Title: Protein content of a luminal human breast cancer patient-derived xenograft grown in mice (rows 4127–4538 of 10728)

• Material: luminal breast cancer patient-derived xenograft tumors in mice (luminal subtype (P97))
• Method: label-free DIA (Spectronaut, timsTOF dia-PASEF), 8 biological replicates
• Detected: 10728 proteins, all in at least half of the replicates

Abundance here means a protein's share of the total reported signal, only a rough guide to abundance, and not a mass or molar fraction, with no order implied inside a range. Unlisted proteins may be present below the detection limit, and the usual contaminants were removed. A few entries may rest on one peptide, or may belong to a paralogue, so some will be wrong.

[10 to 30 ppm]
Gene,Matched species
Aanat,Mus musculus
ABAT,Homo sapiens
ABCB6,Homo sapiens
ABT1,Homo sapiens
Acly,Mus musculus
Aco1,Mus musculus
ACOX2,Homo sapiens
ACSF2,Homo sapiens
ACSF3,Homo sapiens
ACSS2,Homo sapiens
Actn4,Mus musculus
Acyp1,Mus musculus
Adh4,Mus musculus
ADSS1,Homo sapiens
Ahsa1,Mus musculus
Aifm1,Mus musculus
Ak3,Mus musculus
AKT2,Homo sapiens
Apeh,Mus musculus
APOOL,Homo sapiens
AQR,Homo sapiens
ARHGAP18,Homo sapiens
ARHGAP32,Homo sapiens
ARHGAP35,Homo sapiens
ARID4B,Homo sapiens
ARL6IP1,Homo sapiens
ARRDC1,Homo sapiens
ASCC1,Homo sapiens
Atad3a,Mus musculus
ATG16L1,Homo sapiens
ATM,Homo sapiens
Atp6v1c1,Mus musculus
Atxn2,Mus musculus
AVEN,Homo sapiens
Bcar1,Mus musculus
BDH2,Homo sapiens
BIN3,Homo sapiens
BLOC1S6,Homo sapiens
BNIP1,Homo sapiens
Bpgm,Mus musculus
BRD1,Homo sapiens
BTAF1,Homo sapiens
C1orf122,Homo sapiens
CACNG6,Homo sapiens
Cavin2,Mus musculus
Cavin3,Mus musculus
CCDC117,Homo sapiens
CCDC12,Homo sapiens
CCDC80,Homo sapiens
CCDC86,Homo sapiens
CCDC9,Homo sapiens
CCDC97,Homo sapiens
Cct8,Mus musculus
CD2BP2,Homo sapiens
CD74,Homo sapiens
CD9,Homo sapiens
CDC42BPB,Homo sapiens
CDK7,Homo sapiens
CELSR1,Homo sapiens
CEP170,Homo sapiens
CEP85,Homo sapiens
CFB,Homo sapiens
CHAF1B,Homo sapiens
CHCHD1,Homo sapiens
Chlsn,Mus musculus
CHPT1,Homo sapiens
CISD2,Homo sapiens
CLGN,Homo sapiens
CLIC6,Homo sapiens
CLIP1,Homo sapiens
CMPK2,Homo sapiens
CMTR1,Homo sapiens
CNPY3,Homo sapiens
COG7,Homo sapiens
Cog8,Mus musculus
COG8,Homo sapiens
Col5a2,Mus musculus
COMMD1,Homo sapiens
COMMD8,Homo sapiens
COMTD1,Homo sapiens
Copb1,Mus musculus
Copg1,Mus musculus
COPS7B,Homo sapiens
Cox7a2,Mus musculus
CPVL,Homo sapiens
Cpxm2,Mus musculus
Creg1,Mus musculus
CRYL1,Homo sapiens
CRYM,Homo sapiens
CSAD,Homo sapiens
CTBP1,Homo sapiens
CUL7,Homo sapiens
CUL9,Homo sapiens
CWC27,Homo sapiens
DDX31,Homo sapiens
DEGS1,Homo sapiens
Dek,Mus musculus
DFFA,Homo sapiens
DGKA,Homo sapiens
Dhfr,Mus musculus
DHODH,Homo sapiens
DHX16,Homo sapiens
DHX29,Homo sapiens
DIP2B,Homo sapiens
DLGAP5,Homo sapiens
DMAP1,Homo sapiens
DOP1B,Homo sapiens
Dpp9,Mus musculus
DUS2,Homo sapiens
Dync1li1,Mus musculus
DYRK1A,Homo sapiens
EBP,Homo sapiens
ECE1,Homo sapiens
ECHDC1,Homo sapiens
Eci3,Mus musculus
EDARADD,Homo sapiens
EHMT2,Homo sapiens
EIF4ENIF1,Homo sapiens
Elp4,Mus musculus
ENTPD5,Homo sapiens
EPB41,Homo sapiens
ERGIC3,Homo sapiens
Ethe1,Mus musculus
EVL,Homo sapiens
EVPL,Homo sapiens
EXOC5,Homo sapiens
F8A1,Homo sapiens
FAF2,Homo sapiens
FAM110A,Homo sapiens
FAM177A1,Homo sapiens
FBXL8,Homo sapiens
FBXO7,Homo sapiens
FCSK,Homo sapiens
FDXR,Homo sapiens
FEM1B,Homo sapiens
FEN1,Homo sapiens
FHL2,Homo sapiens
Flnc,Mus musculus
FLVCR1,Homo sapiens
FMNL2,Homo sapiens
FRG1,Homo sapiens
FTSJ3,Homo sapiens
GALC,Homo sapiens
Gba1,Mus musculus
GCC2,Homo sapiens
GCFC2,Homo sapiens
GEMIN4,Homo sapiens
GEMIN8,Homo sapiens
GFRA1,Homo sapiens
GGCX,Homo sapiens
GINS2,Homo sapiens
GIT2,Homo sapiens
GLE1,Homo sapiens
Glg1,Mus musculus
GNPAT,Homo sapiens
GOSR1,Homo sapiens
GPAT4,Homo sapiens
GPR89A/GPR89B,Homo sapiens
GPX7,Homo sapiens
Gsdmd,Mus musculus
GSK3B,Homo sapiens
Gstm3,Mus musculus
GTF3C1,Homo sapiens
GTF3C2,Homo sapiens
HACD4,Homo sapiens
HEATR5B,Homo sapiens
HEXIM1,Homo sapiens
HK2,Homo sapiens
Hmox1,Mus musculus
HOOK1,Homo sapiens
HSPA13,Homo sapiens
Hspa4,Mus musculus
HYI,Homo sapiens
Ifih1,Mus musculus
Ifit3,Mus musculus
IGFBP2,Homo sapiens
IMP4,Homo sapiens
INTS12,Homo sapiens
IPO8,Homo sapiens
IRF7,Homo sapiens
Itgam,Mus musculus
ITPRIPL2,Homo sapiens
Itsn1,Mus musculus
ITSN2,Homo sapiens
Kars1,Mus musculus
KMT2C,Homo sapiens
KNOP1,Homo sapiens
Kpnb1,Mus musculus
LAMC1,Homo sapiens
Lcn2,Mus musculus
Lgals3bp,Mus musculus
LRRC14,Homo sapiens
LRRC41,Homo sapiens
LRRFIP2,Homo sapiens
LRSAM1,Homo sapiens
Ltbp1,Mus musculus
LTN1,Homo sapiens
LYRM4,Homo sapiens
MACO1,Homo sapiens
MACROD1,Homo sapiens
MAEA,Homo sapiens
MAP3K7,Homo sapiens
MARS2,Homo sapiens
Mat2b,Mus musculus
Mbp,Mus musculus
Mcam,Mus musculus
Mcm5,Mus musculus
MCRIP1,Homo sapiens
MED25,Homo sapiens
MINPP1,Homo sapiens
MISP3,Homo sapiens
Mix23,Mus musculus
MKI67,Homo sapiens
Mmp14,Mus musculus
Mmp2,Mus musculus
MORC3,Homo sapiens
MORF4L2,Homo sapiens
MPRIP,Homo sapiens
MRPL10,Homo sapiens
MRPL18,Homo sapiens
MRPL52,Homo sapiens
MRPS14,Homo sapiens
MT-ND1,Homo sapiens
MTFR1L,Homo sapiens
Mtmr6,Mus musculus
MTPAP,Homo sapiens
MVK,Homo sapiens
MXRA8,Homo sapiens
Myh10,Mus musculus
MYH2,Homo sapiens
Myof,Mus musculus
NAA35,Homo sapiens
NBEAL2,Homo sapiens
NCAPG,Homo sapiens
NCBP2,Homo sapiens
NCDN,Homo sapiens
Ncf4,Mus musculus
NCKIPSD,Homo sapiens
NCOA2,Homo sapiens
NDUFAF1,Homo sapiens
Ndufs3,Mus musculus
NEDD4L,Homo sapiens
NHSL3,Homo sapiens
NLE1,Homo sapiens
NMI,Homo sapiens
NOC3L,Homo sapiens
NOL7,Homo sapiens
NOTCH2,Homo sapiens
Nqo2,Mus musculus
Nsf,Mus musculus
Nsfl1c,Mus musculus
NSUN6,Homo sapiens
NTHL1,Homo sapiens
Nudt16,Mus musculus
NUP42,Homo sapiens
OBP2B,Homo sapiens
OBSL1,Homo sapiens
ORC4,Homo sapiens
OSBPL11,Homo sapiens
OSBPL5,Homo sapiens
OSBPL8,Homo sapiens
Oxct1,Mus musculus
Pak2,Mus musculus
PALMD,Homo sapiens
PAWR,Homo sapiens
PCM1,Homo sapiens
PCYT2,Homo sapiens
PDPK1,Homo sapiens
Pea15,Mus musculus
PEG3,Homo sapiens
PGGHG,Homo sapiens
Phgdh,Mus musculus
PHLDB1,Homo sapiens
PHRF1,Homo sapiens
PI4KB,Homo sapiens
Picalm,Mus musculus
PIGS,Homo sapiens
PIH1D1,Homo sapiens
PIK3C3,Homo sapiens
PIK3R4,Homo sapiens
Pla2g7,Mus musculus
Pld3,Mus musculus
Pld4,Mus musculus
PLEKHA5,Homo sapiens
PLGRKT,Homo sapiens
Pls3,Mus musculus
Pofut2,Mus musculus
POLR1E,Homo sapiens
POLR1F,Homo sapiens
POLR1G,Homo sapiens
POLR3F,Homo sapiens
Pon1,Mus musculus
POP7,Homo sapiens
PPIP5K2,Homo sapiens
PPOX,Homo sapiens
PPP1R21,Homo sapiens
PRPF39,Homo sapiens
PRXL2B,Homo sapiens
Psma7,Mus musculus
Psmd5,Mus musculus
PTGFRN,Homo sapiens
PXN,Homo sapiens
PYGO2,Homo sapiens
Q91V76,Mus musculus
Qsox1,Mus musculus
RAB25,Homo sapiens
RACGAP1,Homo sapiens
RAF1,Homo sapiens
Ranbp1,Mus musculus
RANBP10,Homo sapiens
Rbfox2,Mus musculus
RBM28,Homo sapiens
RBM34,Homo sapiens
RBM7,Homo sapiens
RETREG3,Homo sapiens
RFT1,Homo sapiens
RIF1,Homo sapiens
RNASEL,Homo sapiens
RNF181,Homo sapiens
RNF214,Homo sapiens
Rock2,Mus musculus
RPP25,Homo sapiens
RPS6KA5,Homo sapiens
RRP1B,Homo sapiens
RTF2,Homo sapiens
RTN4IP1,Homo sapiens
RUFY3,Homo sapiens
RUNDC1,Homo sapiens
RWDD1,Homo sapiens
SASH1,Homo sapiens
Scfd2,Mus musculus
SCGB2A2,Homo sapiens
SDAD1,Homo sapiens
SDHAF2,Homo sapiens
SELENOH,Homo sapiens
SELENOS,Homo sapiens
SENP3,Homo sapiens
SERPINA1,Homo sapiens
SERPING1,Homo sapiens
SERPINI1,Homo sapiens
SETD3,Homo sapiens
Sfpq,Mus musculus
SFT2D3,Homo sapiens
SGK3,Homo sapiens
SHFL,Homo sapiens
Shmt1,Mus musculus
SHPK,Homo sapiens
SIRT2,Homo sapiens
Slc27a1,Mus musculus
SLC39A10,Homo sapiens
Slc3a2,Mus musculus
SLC7A5,Homo sapiens
Slmap,Mus musculus
SNX30,Homo sapiens
SPECC1L,Homo sapiens
SPIN2A/SPIN2B,Homo sapiens
Sqstm1,Mus musculus
SRFBP1,Homo sapiens
Srpx2,Mus musculus
ST14,Homo sapiens
Stat1,Mus musculus
STAT6,Homo sapiens
Steap3,Mus musculus
STX6,Homo sapiens
SURF2,Homo sapiens
SYK,Homo sapiens
TACC1,Homo sapiens
TANGO6,Homo sapiens
TELO2,Homo sapiens
THADA,Homo sapiens
THOC5,Homo sapiens
THSD4,Homo sapiens
THTPA,Homo sapiens
TIFA,Homo sapiens
TIGAR,Homo sapiens
TINAGL1,Homo sapiens
TIPRL,Homo sapiens
TJP3,Homo sapiens
TMEM214,Homo sapiens
TMEM65,Homo sapiens
TMEM87A,Homo sapiens
Tnnt3,Mus musculus
TOMM6,Homo sapiens
TOP3B,Homo sapiens
TOR1B,Homo sapiens
TP53,Homo sapiens
TPRN,Homo sapiens
TPX2,Homo sapiens
TRAF6,Homo sapiens
TRIM11,Homo sapiens
TRIM26,Homo sapiens
TRIOBP,Homo sapiens
TRRAP,Homo sapiens
TSC2,Homo sapiens
TTN,Homo sapiens
TUBGCP2,Homo sapiens
TYW5,Homo sapiens
Uba1y,Mus musculus
UBAP1,Homo sapiens
Ube2v1,Mus musculus
UBR2,Homo sapiens
UEVLD,Homo sapiens
Ugp2,Mus musculus
USP8,Homo sapiens
VAMP7,Homo sapiens
Vcan,Mus musculus
VPS51,Homo sapiens
WIZ,Homo sapiens
YES1,Homo sapiens
YIPF3,Homo sapiens
ZNF281,Homo sapiens
ZYX,Homo sapiens